HexCer 22:0;O

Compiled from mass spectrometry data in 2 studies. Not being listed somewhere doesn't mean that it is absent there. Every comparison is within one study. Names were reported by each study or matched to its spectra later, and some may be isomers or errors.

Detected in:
epididymal adipose tissue (Mus musculus)  1 study
cerebral cortex (Mus musculus)  1 study
liver (Mus musculus)  1 study
skeletal muscle (Mus musculus)  1 study

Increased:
aged (112 weeks) vs young (8 weeks) — cerebral cortex of male C57BL/6J mice — 1.6-fold (n=5)
aged (112 weeks) vs young (8 weeks) — femoral muscle of male C57BL/6J mice — 2.2-fold (n=5)